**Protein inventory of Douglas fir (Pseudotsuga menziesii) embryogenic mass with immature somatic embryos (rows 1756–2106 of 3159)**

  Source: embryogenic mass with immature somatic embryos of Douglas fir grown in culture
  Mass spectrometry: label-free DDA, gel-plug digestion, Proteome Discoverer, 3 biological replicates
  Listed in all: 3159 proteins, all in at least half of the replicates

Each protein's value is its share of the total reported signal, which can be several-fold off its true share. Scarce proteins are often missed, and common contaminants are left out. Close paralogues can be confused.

Rank	Gene or accession	Description	Amount (ppm)	Found in
1756	PSME_00030715-RA	developmentally-regulated G-protein 2	77	3/3
1757	PSME_00019009-RA	LETM1 and EF-hand domain-containing protein 1, mitochondrial	77	3/3
1758	PSME_00037675-RA	glutathione S-transferase U17-like isoform X2	77	3/3
1759	PSME_00033948-RA	alpha,alpha-trehalose-phosphate synthase	77	3/3
1760	PSME_00043294-RA	20 kDa chaperonin, chloroplastic	77	3/3
1761	PSME_00020553-RA	phenazine biosynthesis-like domain-containing protein 2 isoform X2	77	3/3
1762	PSME_00045974-RA	60S ribosomal protein L3	77	3/3
1763	PSME_00001416-RA	sulfite oxidase-like isoform X2	77	3/3
1764	PSME_00026049-RA	not_annotated	77	3/3
1765	PSME_00034549-RA	nicastrin	77	3/3
1766	PSME_00041823-RA	monodehydroascorbate reductase	77	2/3
1767	PSME_00037875-RA	protein DJ-1 homolog B	77	3/3
1768	PSME_00002578-RA	protein transport protein Sec24-like At3g07100	76	3/3
1769	PSME_00045612-RA	ABC transporter F family member 4-like	76	3/3
1770	PSME_00035355-RA	multiple organellar RNA editing factor 2, chloroplastic-like	76	3/3
1771	PSME_00013356-RA	threonine--tRNA ligase, mitochondrial-like isoform X1	76	3/3
1772	PSME_00025221-RA	vesicle-associated protein 1-2	76	3/3
1773	PSME_00006428-RA	universal stress protein A-like protein isoform X2	76	3/3
1774	PSME_00012354-RA		76	3/3
1775	PSME_00010581-RA	nardilysin	76	3/3
1776	PSME_00014533-RA	GDSL esterase/lipase At4g01130-like	76	3/3
1777	PSME_00017765-RA	1,4-dihydroxy-2-naphthoyl-CoA synthase, peroxisomal isoform X1	76	3/3
1778	PSME_00017396-RA	ureidoglycolate hydrolase, putative	76	3/3
1779	PSME_00004443-RA	UDP-N-acetylglucosamine diphosphorylase 1	76	3/3
1780	PSME_00040714-RA		76	3/3
1781	PSME_00004957-RA	protein disulfide isomerase-like 1-5	76	3/3
1782	PSME_00000241-RA	translation initiation factor eIF-2B subunit beta isoform X2	75	3/3
1783	PSME_00056369-RA	50S ribosomal protein L6, chloroplastic-like	75	3/3
1784	PSME_00038428-RA	chloride conductance regulatory protein ICln	75	3/3
1785	PSME_00010930-RA	heat shock protein 70	75	3/3
1786	PSME_00025239-RA	protein transport protein SEC23	75	3/3
1787	PSME_00002804-RA	P-loop containing nucleoside triphosphate hydrolases superfamily protein isoform 2	75	3/3
1788	PSME_00004179-RA	coiled-coil domain-containing protein 18-like	74	3/3
1789	PSME_00012569-RA	Chain A family protein	74	3/3
1790	PSME_00041729-RA	probable diaminopimelate decarboxylase, chloroplastic	74	3/3
1791	PSME_00023645-RA	SUMO-activating enzyme subunit 2	74	3/3
1792	PSME_00027711-RA	eukaryotic translation initiation factor 2 subunit beta isoform X1	74	3/3
1793	PSME_00044646-RA		74	3/3
1794	PSME_00026808-RA	60S ribosomal protein L30-like	74	3/3
1795	PSME_00003741-RA	mitochondrial outer membrane import complex protein METAXIN	74	3/3
1796	PSME_00017177-RA	dynamin-related protein 3A	74	3/3
1797	PSME_00007088-RA	probable phosphomevalonate kinase	74	3/3
1798	PSME_00040504-RA	thioredoxin domain-containing protein 9 homolog	74	3/3
1799	PSME_00023453-RA	probable protein phosphatase 2C 55	74	3/3
1800	PSME_00049627-RA	AP-4 complex subunit epsilon isoform X1	74	3/3
1801	PSME_00037674-RA	glutathione S-transferase U17-like	74	3/3
1802	PSME_00053409-RA		74	3/3
1803	PSME_00032139-RA	monocopper oxidase-like protein SKU5	74	3/3
1804	PSME_00029160-RA	eukaryotic translation initiation factor 1A	74	3/3
1805	PSME_00031808-RA	Uncharacterized protein isoform 1	73	3/3
1806	PSME_00007503-RA	ADP-glucose pyrophosphorylase family protein	73	3/3
1807	PSME_00022950-RA	Uncharacterized protein isoform 1	73	3/3
1808	PSME_00014205-RA	branched-chain amino acid aminotransferase, putative	73	3/3
1809	PSME_00001669-RA	cysteine-type peptidase, putative	73	3/3
1810	PSME_00034362-RA	probable histone H2A.5	73	3/3
1811	PSME_00016590-RA	pantothenate kinase 2 isoform X1	73	3/3
1812	PSME_00028970-RA	peroxisomal (S)-2-hydroxy-acid oxidase GLO4-like	73	3/3
1813	PSME_00019907-RA	LOW QUALITY PROTEIN: probable nucleoredoxin 1	73	3/3
1814	PSME_00046429-RA	zeamatin-like	72	3/3
1815	PSME_00019499-RA	acetylglutamate kinase, chloroplastic-like	72	3/3
1816	PSME_00031234-RA	bifunctional 3-dehydroquinate dehydratase/shikimate dehydrogenase, chloroplastic-like	72	3/3
1817	PSME_00023234-RA	nuclear pore complex protein NUP98A	72	3/3
1818	PSME_00019358-RA	allene oxide cyclase 2, chloroplastic	72	3/3
1819	PSME_00027010-RA	extensin-2 isoform X1	72	2/3
1820	PSME_00044482-RA	Uncharacterized protein isoform 1	72	3/3
1821	PSME_00008210-RA	histone H2A.1	72	3/3
1822	PSME_00011871-RA	FAD synthase	72	3/3
1823	PSME_00015294-RA	DNA-directed RNA polymerases I and III subunit RPAC1 isoform X1	72	3/3
1824	PSME_00008229-RA	chaperone protein dnaJ 15-like isoform X2	72	3/3
1825	PSME_00026925-RA	ubiquitin-conjugating enzyme E2 36-like	72	3/3
1826	PSME_00023140-RA	purple acid phosphatase 23 isoform X2	72	3/3
1827	PSME_00000169-RA	villin-3	71	3/3
1828	PSME_00025259-RA	tRNA 2'-phosphotransferase 1	71	3/3
1829	PSME_00023683-RA	importin subunit beta-1	71	3/3
1830	PSME_00009817-RA	replication factor C subunit 2	71	3/3
1831	PSME_00003972-RA	ABC transporter F family member 3	71	3/3
1832	PSME_00029503-RA	tRNA (cytosine(34)-C(5))-methyltransferase	71	3/3
1833	PSME_00013127-RA	DEAD-box ATP-dependent RNA helicase 31-like	71	3/3
1834	PSME_00018200-RA	eukaryotic translation initiation factor 1A	71	3/3
1835	PSME_00048085-RA	acetylglutamate kinase, chloroplastic isoform X3	71	3/3
1836	PSME_00011170-RA	GDSL esterase/lipase At4g16230	71	3/3
1837	PSME_00055637-RA	heat shock protein, putative	71	3/3
1838	PSME_00055258-RA	kinesin light chain, putative	71	3/3
1839	PSME_00027180-RA	peptidyl-prolyl cis-trans isomerase FKBP53	71	3/3
1840	PSME_00006951-RA	translational activator GCN1	71	3/3
1841	PSME_00052586-RA	probable aldo-keto reductase 1	70	3/3
1842	PSME_00041515-RA	GDSL esterase/lipase At4g01130 isoform X1	70	2/3
1843	PSME_00011997-RA	plastidial pyruvate kinase 2	70	3/3
1844	PSME_00048785-RA	WW domain-containing protein C11B10.08 isoform X3	70	3/3
1845	PSME_00052884-RA	EH domain-containing protein 1-like	70	3/3
1846	PSME_00029838-RA	DEAD-box ATP-dependent RNA helicase 8	70	3/3
1847	PSME_00034982-RA	probable protein kinase At2g41970	70	3/3
1848	PSME_00032151-RA	probable calcium-binding protein CML50	70	3/3
1849	PSME_00014088-RA	ATP synthase CF1 alpha subunit (chloroplast) (chloroplast)	70	3/3
1850	PSME_00046448-RA	2-oxoglutarate-iron(II)-dependent oxygenase	70	3/3
1851	PSME_00051512-RA	coatomer subunit alpha-1	70	3/3
1852	PSME_00030767-RA	ras-related protein RABE1a	69	3/3
1853	PSME_00032898-RA	aldose 1-epimerase	69	3/3
1854	PSME_00015034-RA	UDP-sugar pyrophosphorylase	69	3/3
1855	PSME_00003919-RA	GDP-mannose 3,5-epimerase 2	69	3/3
1856	PSME_00057055-RA	LOW QUALITY PROTEIN: H/ACA ribonucleoprotein complex subunit 4-like	69	3/3
1857	PSME_00008761-RA	proline-rich receptor-like protein kinase PERK2	69	3/3
1858	PSME_00002894-RA	symplekin	69	3/3
1859	PSME_00006579-RA	exportin-1	69	3/3
1860	PSME_00020790-RA	ATP-dependent Clp protease proteolytic subunit-related protein 3, chloroplastic	69	3/3
1861	PSME_00003915-RA	ENOYL-ACP REDUCTASE 1 family protein	69	3/3
1862	PSME_00027111-RA	probable xyloglucan endotransglucosylase/hydrolase protein B	68	3/3
1863	PSME_00020288-RA	uridine kinase-like protein 1, chloroplastic	68	3/3
1864	PSME_00040980-RA	5-oxoprolinase	68	3/3
1865	PSME_00035192-RA	GPN-loop GTPase 1 homolog isoform X2	68	3/3
1866	PSME_00038713-RA	LOW QUALITY PROTEIN: serine/threonine-protein kinase ATR-like	68	3/3
1867	PSME_00006539-RA	ran-binding protein 10 isoform X1	68	3/3
1868	PSME_00002667-RA	FCH domain only protein 1-like	68	3/3
1869	PSME_00000652-RA	alpha/beta fold hydrolase	68	3/3
1870	PSME_00031492-RA	T-complex protein 1 subunit beta	68	3/3
1871	PSME_00001780-RA	high mobility group B protein 1-like	68	3/3
1872	PSME_00042722-RA	UPF0678 fatty acid-binding protein-like protein At1g79260	67	3/3
1873	PSME_00022570-RA	4-coumarate--CoA ligase-like 1	67	3/3
1874	PSME_00036654-RA	uncharacterized transmembrane protein DDB_G0289901	67	3/3
1875	PSME_00013198-RA	probable inactive serine/threonine-protein kinase scy1	67	3/3
1876	PSME_00033974-RA	probable UDP-arabinose 4-epimerase 2 isoform X1	67	3/3
1877	PSME_00003779-RA	protein SSUH2 homolog isoform X1	67	3/3
1878	PSME_00021353-RA	probable apyrase 1	67	3/3
1879	PSME_00010082-RA	tropinone reductase homolog At1g07440-like isoform X2	67	3/3
1880	PSME_00010402-RA	serine carboxypeptidase-like 42	67	3/3
1881	PSME_00003132-RA	stem-specific protein TSJT1	67	3/3
1882	PSME_00046864-RA	cell division cycle 5-like protein	67	3/3
1883	PSME_00007961-RA	anther-specific proline-rich protein APG-like	66	3/3
1884	PSME_00040927-RA	CAMP-regulated phosphoprotein 19-related protein isoform 1	66	3/3
1885	PSME_00039551-RA	putative clathrin assembly protein At2g25430	66	3/3
1886	PSME_00001425-RA	short-chain dehydrogenase/reductase family protein	66	3/3
1887	PSME_00028016-RA	2-alkenal reductase (NADP(+)-dependent)-like	66	3/3
1888	PSME_00005174-RA	phosphoenolpyruvate carboxykinase	66	3/3
1889	PSME_00029235-RA	pyruvate decarboxylase 2	66	3/3
1890	PSME_00018770-RA	ATP synthase CF1 beta chain (chloroplast)	66	3/3
1891	PSME_00017110-RA	tRNA-dihydrouridine(47) synthase	66	3/3
1892	PSME_00013820-RA	DEAD-box ATP-dependent RNA helicase 7	66	3/3
1893	PSME_00017671-RA	tubulin beta-8 chain	66	3/3
1894	PSME_00033129-RA	phosphoinositide phospholipase C 2	66	3/3
1895	PSME_00024378-RA	proteasome subunit alpha type-6	66	3/3
1896	PSME_00047444-RA	aminoacyl tRNA synthase complex-interacting multifunctional protein 1	66	3/3
1897	PSME_00043898-RA	L-arabinokinase	66	3/3
1898	PSME_00027658-RA	AAA-type ATPase family protein	66	3/3
1899	PSME_00051718-RA	oxidoreductase family protein	66	3/3
1900	PSME_00026026-RA	glutathione S-transferase U17-like isoform X2	66	3/3
1901	PSME_00000198-RA	sorting nexin 1 isoform X1	66	3/3
1902	PSME_00049494-RA	eukaryotic initiation factor 4A-11	66	3/3
1903	PSME_00004113-RA	4-hydroxy-tetrahydrodipicolinate reductase 2, chloroplastic	66	3/3
1904	PSME_00027633-RA	Cell division cycle protein 48	65	3/3
1905	PSME_00039878-RA	myelodysplasia-myeloid leukemia factor 1-interacting protein	65	3/3
1906	PSME_00031388-RA	probable prolyl 4-hydroxylase 3	65	3/3
1907	PSME_00051817-RA	expansin-A11-like	65	3/3
1908	PSME_00010583-RA	zinc-binding alcohol dehydrogenase domain-containing protein 2	65	3/3
1909	PSME_00045070-RA	GDSL esterase/lipase At4g01130	65	3/3
1910	PSME_00034584-RA	serine/threonine-protein phosphatase PP1 isoform X1	65	3/3
1911	PSME_00008845-RA	elongation factor 1-gamma 2-like	65	3/3
1912	PSME_00017714-RA	DEAD-box ATP-dependent RNA helicase 20	65	3/3
1913	PSME_00001595-RA	acidic leucine-rich nuclear phosphoprotein 32-related protein	65	3/3
1914	PSME_00041582-RA	protein FAM188A	65	3/3
1915	PSME_00004199-RA	calcium-dependent protein kinase 1-like	65	3/3
1916	PSME_00025154-RA	mRNA turnover protein 4 homolog	65	3/3
1917	PSME_00036137-RA	PI-PLC X domain-containing protein At5g67130	65	3/3
1918	PSME_00026098-RA	fimbrin-2	64	3/3
1919	PSME_00022759-RA	quinone oxidoreductase-like protein 2 homolog	64	3/3
1920	PSME_00003922-RA	serine carboxypeptidase 1	64	3/3
1921	PSME_00050277-RA	Peptidyl-prolyl cis-trans isomerase Pin1	64	3/3
1922	PSME_00040673-RA	Uncharacterized protein isoform 1	64	3/3
1923	PSME_00009567-RA	dynamin-related protein 3A	64	3/3
1924	PSME_00006308-RA	nuclear cap-binding protein subunit 1	64	3/3
1925	PSME_00019347-RA	nucleolar phosphoprotein, putative	64	3/3
1926	PSME_00023621-RA	microtubule-associated protein TORTIFOLIA1-like	64	3/3
1927	PSME_00006330-RA		64	3/3
1928	PSME_00045635-RA	40S ribosomal protein S18	64	3/3
1929	PSME_00027238-RA	plant UBX domain-containing protein 8-like	64	3/3
1930	PSME_00021393-RA		64	3/3
1931	PSME_00013056-RA	cleavage and polyadenylation specificity factor subunit 3-I	64	3/3
1932	PSME_00056562-RA	UDP-glycosyltransferase 73D1-like	63	3/3
1933	PSME_00009195-RA	farnesylcysteine lyase	63	3/3
1934	PSME_00012888-RA	COP9 signalosome complex subunit 1	63	3/3
1935	PSME_00054207-RA	Late embryogenesis abundant protein-related / LEA protein-related, putative	63	3/3
1936	PSME_00015164-RA	probable 6-phosphogluconolactonase 4, chloroplastic isoform X1	63	3/3
1937	PSME_00052788-RA	2-methylene-furan-3-one reductase-like	63	3/3
1938	PSME_00030267-RA	ribose-phosphate pyrophosphokinase 1	63	3/3
1939	PSME_00025010-RA	leucine--tRNA ligase, cytoplasmic	63	3/3
1940	PSME_00023723-RA	1-deoxy-D-xylulose 5-phosphate reductoisomerase, chloroplastic	63	3/3
1941	PSME_00004228-RA	ferredoxin-dependent glutamate synthase, chloroplastic isoform X1	63	3/3
1942	PSME_00000783-RA	uroporphyrinogen decarboxylase	63	3/3
1943	PSME_00039725-RA	mannan endo-1,4-beta-mannosidase 7	62	3/3
1944	PSME_00035795-RA	phosphate metabolism protein 8-like	62	3/3
1945	PSME_00015253-RA	26S proteasome non-ATPase regulatory subunit 13 homolog B	62	3/3
1946	PSME_00029794-RA	Periplasmic beta-glucosidase	62	3/3
1947	PSME_00019729-RA	cytosolic aldehyde dehydrogenase	62	3/3
1948	PSME_00009243-RA	aldehyde dehydrogenase family 3 member F1	62	3/3
1949	PSME_00021791-RA	ubiquitin fusion degradation protein 1 homolog	62	3/3
1950	PSME_00025641-RA	vacuolar protein sorting-associated protein 32 homolog 2-like	62	3/3
1951	PSME_00037479-RA		62	2/3
1952	PSME_00030232-RA	probable aquaporin PIP2-8	62	3/3
1953	PSME_00033842-RA	eukaryotic translation initiation factor 3 subunit J-like	62	3/3
1954	PSME_00005373-RA	endophilin-A1	61	3/3
1955	PSME_00004056-RA	polypyrimidine tract-binding protein homolog 3 isoform X1	61	3/3
1956	PSME_00035511-RA	phytochrome B	61	3/3
1957	PSME_00045455-RA	not_annotated	61	3/3
1958	PSME_00005378-RA	vacuolar protein sorting-associated protein 35B	61	3/3
1959	PSME_00024263-RA	mucin-19-like isoform X2	61	3/3
1960	PSME_00006031-RA	methylcrotonoyl-CoA carboxylase subunit alpha, mitochondrial-like	61	3/3
1961	PSME_00013743-RA	developmentally-regulated G-protein 3	61	3/3
1962	PSME_00002590-RA	4-hydroxy-tetrahydrodipicolinate synthase, chloroplastic-like	60	3/3
1963	PSME_00006819-RA	purple acid phosphatase 23	60	3/3
1964	PSME_00000128-RA	protein RRP45A	60	3/3
1965	PSME_00028863-RA	major allergen Pru ar 1	60	2/3
1966	PSME_00022645-RA	probable polygalacturonase	60	3/3
1967	PSME_00019283-RA	phosphoglucomutase, chloroplastic-like isoform X1	60	3/3
1968	PSME_00023315-RA	copper chaperone for superoxide dismutase, chloroplastic	60	3/3
1969	PSME_00023602-RA	fructose-1,6-bisphosphatase, cytosolic	60	3/3
1970	PSME_00010325-RA	probable 3-hydroxyacyl-CoA dehydrogenase F54C8.1	60	3/3
1971	PSME_00019029-RA	phosphoribosylaminoimidazole carboxylase, chloroplastic	60	3/3
1972	PSME_00013335-RA	signal peptide peptidase 1-like	60	3/3
1973	PSME_00015525-RA	probable tRNA (guanine(26)-N(2))-dimethyltransferase 2	59	3/3
1974	PSME_00015718-RA	3-isopropylmalate dehydrogenase 2, chloroplastic	59	3/3
1975	PSME_00005983-RA	caleosin isoform X1	59	3/3
1976	PSME_00008439-RA	protein SLOW GREEN 1, chloroplastic	59	3/3
1977	PSME_00023444-RA	peptidase family protein	59	3/3
1978	PSME_00049880-RA	nuclear pore complex protein NUP93A	59	3/3
1979	PSME_00016764-RA	universal stress protein A-like protein	59	3/3
1980	PSME_00006930-RA	translation elongation factor G, putative	59	3/3
1981	PSME_00008032-RA	heat-shock protein, putative	59	3/3
1982	PSME_00011509-RA	probable pyridoxal biosynthesis protein PDX1	59	3/3
1983	PSME_00017536-RA	phosphoglycerate kinase	59	3/3
1984	PSME_00049459-RA	probable transcription factor PosF21	59	3/3
1985	PSME_00009635-RA	glutathione S-transferase F10-like	58	3/3
1986	PSME_00000589-RA	nuclear-pore anchor isoform X2	58	3/3
1987	PSME_00034627-RA	probable methyltransferase PMT18 isoform X2	58	3/3
1988	PSME_00034908-RA	probable methyltransferase PMT26	58	3/3
1989	PSME_00017532-RA	actin-related protein 5	58	3/3
1990	PSME_00056576-RA	hydroquinone glucosyltransferase-like	58	3/3
1991	PSME_00049020-RA	prolyl endopeptidase-like	58	3/3
1992	PSME_00037712-RA	Tetratricopeptide repeat protein 1	58	3/3
1993	PSME_00005428-RA	glycerophosphodiester phosphodiesterase GDPDL6	58	3/3
1994	PSME_00041607-RA	Uncharacterized protein TCM_039969	57	3/3
1995	PSME_00001141-RA	cystatin-1 isoform X1	57	3/3
1996	PSME_00045546-RA	fad oxidoreductase, putative	57	3/3
1997	PSME_00029376-RA	lipoxygenase 6, chloroplastic	57	3/3
1998	PSME_00034024-RA	thiamine biosynthetic bifunctional enzyme TH1, chloroplastic isoform X2	57	3/3
1999	PSME_00002052-RA	Polymerase/histidinol phosphatase-like	57	3/3
2000	PSME_00051599-RA	not_annotated	57	2/3
2001	PSME_00018060-RA	programmed cell death protein 4-like	57	3/3
2002	PSME_00032049-RA	NADH dehydrogenase	57	3/3
2003	PSME_00056337-RA	splicing factor 3B subunit 1	57	3/3
2004	PSME_00004026-RA	alanine:glyoxylate aminotransferase 2 family protein	57	3/3
2005	PSME_00031877-RA	aldo-keto reductase family 4 member C9	57	2/3
2006	PSME_00005462-RA	leucine-rich repeat extensin-like protein 5	56	3/3
2007	PSME_00019910-RA	probable protein arginine N-methyltransferase 3	56	3/3
2008	PSME_00020768-RA	calcium-binding and coiled-coil domain-containing protein 1 isoform X2	56	3/3
2009	PSME_00022661-RA	ATP-dependent Clp protease proteolytic subunit 6, chloroplastic	56	3/3
2010	PSME_00017171-RA	NAD(P)-linked oxidoreductase superfamily protein	56	3/3
2011	PSME_00009380-RA	elongation factor 1-alpha	56	3/3
2012	PSME_00024987-RA	cationic peroxidase 1-like	56	2/3
2013	PSME_00008961-RA	protein phosphatase 2A catalytic subunit	56	3/3
2014	PSME_00001460-RA	ATP-dependent Clp protease proteolytic subunit 3, chloroplastic	56	3/3
2015	PSME_00026047-RA	disease resistance response protein 206	56	3/3
2016	PSME_00028178-RA	retinol dehydrogenase 12-like	56	2/3
2017	PSME_00044760-RA	protein LSM12 homolog A-like	56	3/3
2018	PSME_00055930-RA	cell division protein FtsZ homolog 2-1, chloroplastic-like isoform X3	56	3/3
2019	PSME_00009529-RA	general transcriptional corepressor ssn6 isoform X1	56	3/3
2020	PSME_00025367-RA	succinate dehydrogenase subunit 5, mitochondrial	55	3/3
2021	PSME_00032882-RA	bifunctional riboflavin kinase/FMN phosphatase	55	3/3
2022	PSME_00056175-RA	translocase of chloroplast 120, chloroplastic-like isoform X1	55	3/3
2023	PSME_00019645-RA	BSD domain-containing protein, putative isoform 1	55	3/3
2024	PSME_00014878-RA	thioredoxin O1, mitochondrial-like isoform X1	55	3/3
2025	PSME_00004401-RA	FRIGIDA-like protein 3	55	3/3
2026	PSME_00015638-RA	vacuolar protein sorting-associated protein 4B-like	55	3/3
2027	PSME_00001965-RA	Desiccation-related protein PCC13-62	55	2/3
2028	PSME_00019300-RA	WEB family protein At3g02930, chloroplastic	55	3/3
2029	PSME_00014408-RA	serine/threonine-protein phosphatase BSL1 homolog isoform X2	55	3/3
2030	PSME_00034343-RA	core histone H2A/H2B/H3/H4	55	3/3
2031	PSME_00033350-RA	Proteasome inhibitor-related	55	3/3
2032	PSME_00044062-RA	calcium homeostasis endoplasmic reticulum protein-like	55	3/3
2033	PSME_00000265-RA	xylose isomerase	55	3/3
2034	PSME_00001071-RA	alcohol dehydrogenase 1	55	3/3
2035	PSME_00044558-RA	chromo domain-containing protein LHP1	55	3/3
2036	PSME_00018524-RA	Chain A family protein	55	3/3
2037	PSME_00000558-RA	protein arginine N-methyltransferase 1.5	55	3/3
2038	AMYS_HUMAN		55	3/3
2039	PSME_00042086-RA	proton pump-interactor 1	55	3/3
2040	PSME_00020763-RA	novel plant SNARE 11	55	3/3
2041	PSME_00021291-RA	phosphoenolpyruvate carboxylase 4-like	54	3/3
2042	PSME_00003878-RA	sucrose synthase 3-like	54	3/3
2043	PSME_00009109-RA	dynamin-related protein 3A-like	54	3/3
2044	PSME_00015277-RA	L-arabinokinase	54	3/3
2045	PSME_00004227-RA	ferredoxin-dependent glutamate synthase, chloroplastic	54	3/3
2046	PSME_00018681-RA	NADH dehydrogenase	54	3/3
2047	PSME_00023803-RA	acetyl-CoA carboxylase 1-like	54	3/3
2048	PSME_00002806-RA	protein MSP1-like	54	3/3
2049	PSME_00021906-RA	D-2-hydroxyglutarate dehydrogenase, mitochondrial isoform X2	54	3/3
2050	PSME_00015383-RA	GDSL esterase/lipase At1g74460	54	3/3
2051	PSME_00018737-RA	dirigent protein 17-like	54	3/3
2052	PSME_00014481-RA	kinesin-13A-like	54	3/3
2053	PSME_00001707-RA	V-type proton ATPase subunit d2	54	3/3
2054	PSME_00022861-RA	lysM and putative peptidoglycan-binding domain-containing protein 2-like	54	3/3
2055	PSME_00004165-RA	eukaryotic translation initiation factor 4G-like	54	3/3
2056	PSME_00006860-RA	ubiquitin carboxyl-terminal hydrolase 13 isoform X1	54	3/3
2057	PSME_00035113-RA	ELAV-like protein 1 isoform X2	54	3/3
2058	PSME_00014555-RA	transcription factor BTF3 homolog 4-like isoform X2	54	3/3
2059	PSME_00006546-RA	dnaJ homolog subfamily C member 16-like isoform X2	54	3/3
2060	PSME_00000217-RA	rab family GTPase	54	3/3
2061	PSME_00041450-RA	UDP-glycosyltransferase 74F2-like	53	3/3
2062	PSME_00001826-RA	GMP synthase	53	3/3
2063	PSME_00008217-RA	50S ribosomal protein L21	53	3/3
2064	PSME_00016249-RA	thiamine thiazole synthase 2, chloroplastic-like	53	3/3
2065	PSME_00032204-RA	serine hydroxymethyltransferase 3, chloroplastic-like	53	3/3
2066	PSME_00015867-RA	serine/arginine-rich-splicing factor SR34	53	3/3
2067	PSME_00028627-RA	probable xyloglucan endotransglucosylase/hydrolase protein B	53	3/3
2068	PSME_00019371-RA	Gibberellin-regulated family protein, putative	53	3/3
2069	PSME_00043538-RA	Vacuolar protein sorting-associated protein 62	53	3/3
2070	PSME_00026848-RA	zinc finger CCCH domain-containing protein 55 isoform X2	53	3/3
2071	PSME_00038475-RA	isocitrate dehydrogenase	53	3/3
2072	PSME_00015939-RA	ATP-dependent zinc metalloprotease FTSH 10, mitochondrial-like	53	3/3
2073	PSME_00019615-RA	DNA polymerase alpha subunit B	53	3/3
2074	PSME_00039114-RA		53	2/3
2075	PSME_00007510-RA	GDSL esterase/lipase At4g01130-like	53	3/3
2076	PSME_00014172-RA	neutral alpha-glucosidase C isoform X2	53	3/3
2077	PSME_00019285-RA	ribonucleoside-diphosphate reductase large subunit isoform X2	53	3/3
2078	PSME_00006654-RA	3-ketoacyl-CoA thiolase 2, peroxisomal	52	3/3
2079	PSME_00031431-RA	U3 small nucleolar RNA-associated protein 18 homolog	52	3/3
2080	PSME_00005109-RA	probable linoleate 9S-lipoxygenase 5	52	3/3
2081	PSME_00015903-RA	eukaryotic translation initiation factor 4G	52	3/3
2082	PSME_00045596-RA	reticulocalbin-1	52	3/3
2083	PSME_00002098-RA	DNA (cytosine-5)-methyltransferase 1-like isoform X1	52	3/3
2084	PSME_00042490-RA	Mechanosensitive ion channel protein isoform 3	52	3/3
2085	PSME_00009118-RA	embryonic protein DC-8 isoform X1	52	3/3
2086	PSME_00030822-RA	peptide-N4-(N-acetyl-beta-glucosaminyl)asparagine amidase A-like isoform X2	52	3/3
2087	PSME_00053002-RA	not_annotated	52	3/3
2088	PSME_00047769-RA	glyoxylate/succinic semialdehyde reductase 1	52	3/3
2089	PSME_00011739-RA	outer envelope protein 64, mitochondrial	52	3/3
2090	PSME_00000147-RA	aldo-keto reductase family 4 member C9	52	3/3
2091	PSME_00010598-RA	protein trichome birefringence-like 36	52	2/3
2092	PSME_00005897-RA	eukaryotic translation initiation factor 3 subunit J-like isoform X2	52	3/3
2093	PSME_00010042-RA	antifungal protein ginkbilobin-2-like	52	3/3
2094	PSME_00003876-RA	spermidine synthase 1	52	3/3
2095	PSME_00037687-RA	probable histone H2B.3	52	3/3
2096	PSME_00007276-RA	polyribonucleotide nucleotidyltransferase 2, mitochondrial	51	3/3
2097	PSME_00009134-RA	Ku80 family protein	51	3/3
2098	PSME_00005934-RA	cysteine--tRNA ligase, cytoplasmic isoform X2	51	3/3
2099	PSME_00046769-RA	urease	51	3/3
2100	PSME_00011738-RA	outer envelope protein 64, mitochondrial	51	3/3
2101	PSME_00026577-RA	S-adenosylmethionine synthase 2	51	3/3
2102	PSME_00023868-RA	ATPase family AAA domain-containing protein 3-B	51	3/3
2103	PSME_00011878-RA	short-chain dehydrogenase TIC 32, chloroplastic	51	3/3
2104	PSME_00009637-RA	glutathione S-transferase F10-like	50	3/3
2105	PSME_00035373-RA	Olee1-like protein	50	2/3
2106	PSME_00002208-RA	lipoxygenase isoform X1	50	3/3